**IARS – Isoleucine--tRNA ligase cytoplasmic, Homo sapiens**

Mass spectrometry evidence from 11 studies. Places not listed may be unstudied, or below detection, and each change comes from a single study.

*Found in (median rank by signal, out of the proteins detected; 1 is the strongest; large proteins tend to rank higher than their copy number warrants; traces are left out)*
• NALM-6 cells | rank 110 of 8100 (1 study)
• giant cell tumor of bone cells | rank 290 of 7000 (1 study)
• osteosarcoma cells | rank 330 of 7100 (1 study)
• bone marrow mesenchymal stem cells | rank 410 of 7100 (1 study)
• brain microvascular endothelial cells | rank 340 of 4400 (2 studies, 290 to 390)
• osteoblasts | rank 550 of 7100 (1 study)
• ReN-derived astrocytes | rank 450 of 2300 (1 study)
• mature monocyte-derived dendritic cells (Homo sapiens with human herpesvirus 2) | rank 710 of 3800 (1 study)
• CHME3 cells | rank 840 of 3800 (1 study)
• monocyte-derived mature dendritic cells (Homo sapiens with Human alphaherpesvirus 2) | rank 890 of 3900 (1 study)
• monocyte-derived mature dendritic cells (Homo sapiens with Human alphaherpesvirus 1) | rank 1000 of 3900 (1 study)
• HepaRG cells | rank 800 of 2200 (1 study)
• monocyte-derived mature dendritic cells | rank 1100 of 3900 (1 study)
• mature monocyte-derived dendritic cells (Homo sapiens with human herpesvirus 1) | rank 1100 of 3800 (1 study)
• mature monocyte-derived dendritic cells | rank 1200 of 3800 (1 study)

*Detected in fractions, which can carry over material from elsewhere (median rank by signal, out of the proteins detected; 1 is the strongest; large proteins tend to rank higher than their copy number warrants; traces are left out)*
• brain microvascular endothelial cells, extracellular vesicles | rank 200 of 2900 (1 study)
• kidney organoids, cellular fraction | rank 460 of 4100 (1 study)
• kidney organoids, extracellular matrix | rank 600 of 3500 (1 study)

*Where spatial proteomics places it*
• cytosol | NCI-H2009 cells, NCI-H727 cells

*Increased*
• day 59 duct-like organoids vs day 13 pancreatic progenitors, in pancreatic cells differentiated in vitro from human embryonic stem cell line HUES8: 1.5-fold (n=3)